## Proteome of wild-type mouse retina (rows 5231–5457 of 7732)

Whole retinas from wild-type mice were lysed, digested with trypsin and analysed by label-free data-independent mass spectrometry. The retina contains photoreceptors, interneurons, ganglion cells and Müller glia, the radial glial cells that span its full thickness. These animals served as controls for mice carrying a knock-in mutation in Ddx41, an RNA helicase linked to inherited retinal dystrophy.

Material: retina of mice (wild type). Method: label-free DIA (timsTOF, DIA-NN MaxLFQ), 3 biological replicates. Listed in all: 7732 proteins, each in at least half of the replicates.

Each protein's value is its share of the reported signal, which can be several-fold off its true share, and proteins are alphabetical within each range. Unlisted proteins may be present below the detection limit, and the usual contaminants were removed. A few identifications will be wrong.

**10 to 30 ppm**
gene,description
Abcd2,ATP-binding cassette sub-family D member 2
Afg2a,ATPase family gene 2 protein homolog A
Afg3l1,Mitochondrial inner membrane m-AAA protease component AFG3L1
Ahdc1,Transcription factor Gibbin
Aida,"Axin interactor, dorsalization-associated protein"
Alg3,"Dol-P-Man:Man(5)GlcNAc(2)-PP-Dol alpha-1,3-mannosyltransferase"
Alk,ALK tyrosine kinase receptor
Ampd3,AMP deaminase 3
Anapc4,Anaphase-promoting complex subunit 4
Ankfy1,Rabankyrin-5
Ankle2,Ankyrin repeat and LEM domain-containing protein 2
Apba2,Amyloid-beta A4 precursor protein-binding family A member 2
Apc,Adenomatous polyposis coli protein
Aqp5,Aquaporin-5
Arnt,Aryl hydrocarbon receptor nuclear translocator
Asic4,Acid-sensing ion channel 4
Banf1,Barrier-to-autointegration factor
Camk2n1,Calcium/calmodulin-dependent protein kinase II inhibitor 1
Camk2n2,Calcium/calmodulin-dependent protein kinase II inhibitor 2
Camsap3,Calmodulin-regulated spectrin-associated protein 3
Capn5,Calpain-5
Caskin2,Caskin-2
Cbl,E3 ubiquitin-protein ligase CBL
Cbx6,Chromobox protein homolog 6
Ccdc106,Coiled-coil domain-containing protein 106
Ccdc85a,Coiled-coil domain-containing protein 85A
Ccz1,Vacuolar fusion protein CCZ1 homolog
Cdc123,Translation initiation factor eIF2 assembly protein
Celsr2,Cadherin EGF LAG seven-pass G-type receptor 2
Cerk,Ceramide kinase
Cert1,Ceramide transfer protein
Chd5,Chromodomain-helicase-DNA-binding protein 5
Clp1,Polyribonucleotide 5'-hydroxyl-kinase Clp1
Cnksr2,Connector enhancer of kinase suppressor of ras 2
Cnnm2,Metal transporter CNNM2
Coprs,Coordinator of PRMT5 and differentiation stimulator
Coq3,"Ubiquinone biosynthesis O-methyltransferase, mitochondrial"
Cpne2,Copine-2
Cpne8,Copine-8
Crtc3,CREB-regulated transcription coactivator 3
Dcc,Netrin receptor DCC
Dennd10,DENN domain-containing protein 10
Dgcr8,Microprocessor complex subunit DGCR8
Dnajc18,DnaJ homolog subfamily C member 18
Dock9,Dedicator of cytokinesis protein 9
Dpp4,Dipeptidyl peptidase 4
Dpp8,Dipeptidyl peptidase 8
Dtx3,Probable E3 ubiquitin-protein ligase DTX3
Dync2i1,Cytoplasmic dynein 2 intermediate chain 1
Dyrk1a,Dual specificity tyrosine-phosphorylation-regulated kinase 1A
Ebf3,Transcription factor COE3
Emsy,BRCA2-interacting transcriptional repressor EMSY
Entpd1,Ectonucleoside triphosphate diphosphohydrolase 1
Epha2,Ephrin type-A receptor 2
Ercc1,DNA excision repair protein ERCC-1
Erlin1,Erlin-1
Esyt2,Extended synaptotagmin-2
Exosc3,Exosome complex component RRP40
F8a1,40-kDa huntingtin-associated protein
Fbxl16,F-box/LRR-repeat protein 16
Fer,Tyrosine-protein kinase Fer
Fgd4,"FYVE, RhoGEF and PH domain-containing protein 4"
Fkbpl,FK506-binding protein-like
Flii,Protein flightless-1 homolog
Flywch1,FLYWCH-type zinc finger-containing protein 1
Fmod,Fibromodulin
Gabra2,Gamma-aminobutyric acid receptor subunit alpha-2
Galnt1,Polypeptide N-acetylgalactosaminyltransferase 1
Gbp2,Guanylate-binding protein 2
GOLGA7B,Golgin subfamily A member 7B
Gpatch1,G patch domain-containing protein 1
Gpx7,Glutathione peroxidase 7
Grn,Progranulin
Gtf2h2,General transcription factor IIH subunit 2
Gys1,"Glycogen [starch] synthase, muscle"
Hax1,HCLS1-associated protein X-1
Hcls1,Hematopoietic lineage cell-specific protein
Hcn4,Potassium/sodium hyperpolarization-activated cyclic nucleotide-gated channel 4
Hdac3,Histone deacetylase 3
Hddc3,"Guanosine-3',5'-bis(diphosphate) 3'-pyrophosphohydrolase MESH1"
Hdhd5,Haloacid dehalogenase-like hydrolase domain-containing 5
Hexd,Hexosaminidase D
Hook2,Protein Hook homolog 2
Ift27,Intraflagellar transport protein 27 homolog
Igf2bp2,Insulin-like growth factor 2 mRNA-binding protein 2
Igf2r,Cation-independent mannose-6-phosphate receptor
Igsf9b,Protein turtle homolog B
Il33,Interleukin-33
Ilvbl,2-hydroxyacyl-CoA lyase 2
Ing1,Inhibitor of growth protein 1
Ing3,Inhibitor of growth protein 3
Ints14,Integrator complex subunit 14
Ints7,Integrator complex subunit 7
Itfg2,KICSTOR complex protein ITFG2
Itga1,Integrin alpha-1
Kank2,KN motif and ankyrin repeat domain-containing protein 2
Kcna2,Potassium voltage-gated channel subfamily A member 2
Kcnab3,Voltage-gated potassium channel subunit beta-3
Klhdc8b,Kelch domain-containing protein 8B
Klhl29,Kelch-like protein 29
Krt18,"Keratin, type I cytoskeletal 18"
Ldb3,LIM domain-binding protein 3
Letm2,"LETM1 domain-containing protein LETM2, mitochondrial"
Letmd1,LETM1 domain-containing protein 1
Lmf1,Lipase maturation factor 1
LRWD1,Leucine-rich repeat and WD repeat-containing protein 1
Manba,Beta-mannosidase
Map4k3,Mitogen-activated protein kinase kinase kinase kinase 3
Mast1,Microtubule-associated serine/threonine-protein kinase 1
Mdc1,Mediator of DNA damage checkpoint protein 1
Med20,Mediator of RNA polymerase II transcription subunit 20
Med24,Mediator of RNA polymerase II transcription subunit 24
Med27,Mediator of RNA polymerase II transcription subunit 27
Mlycd,"Malonyl-CoA decarboxylase, mitochondrial"
Morc3,MORC family CW-type zinc finger protein 3
Mrpl18,Large ribosomal subunit protein uL18m
Mrps10,Small ribosomal subunit protein uS10m
Mrps6,Small ribosomal subunit protein bS6m
Mrto4,mRNA turnover protein 4 homolog
Msantd2,Myb/SANT-like DNA-binding domain-containing protein 2
Msl2,E3 ubiquitin-protein ligase MSL2
Mtif2,"Translation initiation factor IF-2, mitochondrial"
Naa20,N-alpha-acetyltransferase 20
Naalad2,N-acetylated-alpha-linked acidic dipeptidase 2
Ncan,Neurocan core protein
Nfix,Nuclear factor 1 X-type
Nol4,Nucleolar protein 4
Nol9,Polynucleotide 5'-hydroxyl-kinase NOL9
Nr2c2,Nuclear receptor subfamily 2 group C member 2
Nsmce2,E3 SUMO-protein ligase NSE2
Optc,Opticin
Pde2a,"cGMP-dependent 3',5'-cyclic phosphodiesterase"
Pde4dip,Myomegalin
Pde8b,"High affinity cAMP-specific and IBMX-insensitive 3',5'-cyclic phosphodiesterase 8B"
Pdlim7,PDZ and LIM domain protein 7
Pggt1b,Geranylgeranyl transferase type-1 subunit beta
Phaf1,Phagosome assembly factor 1
Phf1,PHD finger protein 1
Pi4k2a,Phosphatidylinositol 4-kinase type 2-alpha
Pisd,"Phosphatidylserine decarboxylase proenzyme, mitochondrial"
Pkn2,Serine/threonine-protein kinase N2
Pknox1,Homeobox protein PKNOX1
Plekhd1,Pleckstrin homology domain-containing family D member 1
Pml,Protein PML
Pofut1,GDP-fucose protein O-fucosyltransferase 1
Polr3f,DNA-directed RNA polymerase III subunit RPC6
Pop4,Ribonuclease P protein subunit p29
Ppp1r18,Phostensin
Ppwd1,Peptidylprolyl isomerase domain and WD repeat-containing protein 1
Psmd10,26S proteasome non-ATPase regulatory subunit 10
Ptcd2,"Pentatricopeptide repeat-containing protein 2, mitochondrial"
Ptp4a3,Protein tyrosine phosphatase type IVA 3
Ptpn21,Tyrosine-protein phosphatase non-receptor type 21
Ptprn2,Receptor-type tyrosine-protein phosphatase N2
Pum3,Pumilio homolog 3
Pus7,Pseudouridylate synthase 7 homolog
Pus7l,Pseudouridylate synthase PUS7L
Q3UE31,Uncharacterized protein KIAA0930 homolog
Q91WD4,UPF0415 protein C7orf25 homolog
Qpct,Glutaminyl-peptide cyclotransferase
Qsox2,Sulfhydryl oxidase 2
Rabepk,Rab9 effector protein with kelch motifs
Rabl2,Rab-like protein 2A
Rai1,Retinoic acid-induced protein 1
Rbck1,RanBP-type and C3HC4-type zinc finger-containing protein 1
Rbm34,RNA-binding protein 34
Rgs3,Regulator of G-protein signaling 3
Rilpl1,RILP-like protein 1
Rmc1,Regulator of MON1-CCZ1 complex
Rmnd1,Required for meiotic nuclear division protein 1 homolog
Rnaseh2c,Ribonuclease H2 subunit C
Rp2,Protein XRP2
Rps6ka4,Ribosomal protein S6 kinase alpha-4
Rras2,Ras-related protein R-Ras2
Rtn2,Reticulon-2
Sall2,Sal-like protein 2
Sbno1,Protein strawberry notch homolog 1
Sdc3,Syndecan-3
Sdf2l1,Stromal cell-derived factor 2-like protein 1
Sdhaf1,"Succinate dehydrogenase assembly factor 1, mitochondrial"
Selenow,Selenoprotein W
Sil1,Nucleotide exchange factor SIL1
Six6,Homeobox protein SIX6
Slc20a1,Sodium-dependent phosphate transporter 1
Slc22a23,Solute carrier family 22 member 23
Slc25a13,"Electrogenic aspartate/glutamate antiporter SLC25A13, mitochondrial"
Slc25a29,Mitochondrial basic amino acids transporter
Slx9,Ribosome biogenesis protein SLX9 homolog
Spry2,Protein sprouty homolog 2
Stard3nl,STARD3 N-terminal-like protein
Stard7,"StAR-related lipid transfer protein 7, mitochondrial"
Stk38,Serine/threonine-protein kinase 38
Stxbp4,Syntaxin-binding protein 4
Suv39h2,Histone-lysine N-methyltransferase SUV39H2
Szrd1,SUZ RNA-binding domain-containing
Taf3,Transcription initiation factor TFIID subunit 3
Tamm41,"Phosphatidate cytidylyltransferase, mitochondrial"
Tbc1d15,TBC1 domain family member 15
Tbc1d32,Protein broad-minded
Tctn3,Tectonic-3
Tfdp1,Transcription factor Dp-1
Tmem175,Endosomal/lysosomal proton channel TMEM175
Tnrc6c,Trinucleotide repeat-containing gene 6C protein
Tomm40l,Mitochondrial import receptor subunit TOM40B
Trappc2l,Trafficking protein particle complex subunit 2-like protein
Trmt61a,tRNA (adenine(58)-N(1))-methyltransferase catalytic subunit TRMT61A
Trnp1,TMF-regulated nuclear protein 1
Ttc9c,Tetratricopeptide repeat protein 9C
Txlng,Gamma-taxilin
Ube2g1,Ubiquitin-conjugating enzyme E2 G1
Uqcc3,Ubiquinol-cytochrome-c reductase complex assembly factor 3
Usp24,Ubiquitin carboxyl-terminal hydrolase 24
Utp14a,U3 small nucleolar RNA-associated protein 14 homolog A
Vps26c,Vacuolar protein sorting-associated protein 26C
Vps33b,Vacuolar protein sorting-associated protein 33B
Washc4,WASH complex subunit 4
Wdr41,WD repeat-containing protein 41
Wdtc1,WD and tetratricopeptide repeats protein 1
Wipi2,WD repeat domain phosphoinositide-interacting protein 2
Wrap53,Telomerase Cajal body protein 1
Xpc,DNA repair protein complementing XP-C cells homolog
Yipf6,Protein YIPF6
Zbtb7a,Zinc finger and BTB domain-containing protein 7A
Zfand5,AN1-type zinc finger protein 5
Zfyve1,Zinc finger FYVE domain-containing protein 1
Znf516,Zinc finger protein 516
Znfx1,NFX1-type zinc finger-containing protein 1